== PP_4897, N-acetylmuramoyl-L-alanine amidase, Pseudomonas putida ==

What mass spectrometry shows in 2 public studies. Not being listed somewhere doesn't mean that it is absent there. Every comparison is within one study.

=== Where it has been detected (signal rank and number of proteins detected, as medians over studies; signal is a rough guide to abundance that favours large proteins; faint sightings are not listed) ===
- cultured cells [rank 1200 of 1900 (1 study)]

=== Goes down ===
- acetate vs glucose as carbon source [Pseudomonas putida KT2440 wild-type strain cultures]: 4.7× (n=3)
- 24 h vs 8 h in deepwell plates [Pseudomonas putida KT2440 engineered strain 2595]: quantified only in deepwell 8 h (n=3)
- 24 h vs 8 h in tubes [Pseudomonas putida KT2440 engineered strain 2595]: quantified only in tube 8 h (n=3)
- 48 h vs 8 h in tubes [Pseudomonas putida KT2440 engineered strain 2595]: quantified only in tube 8 h (n=3)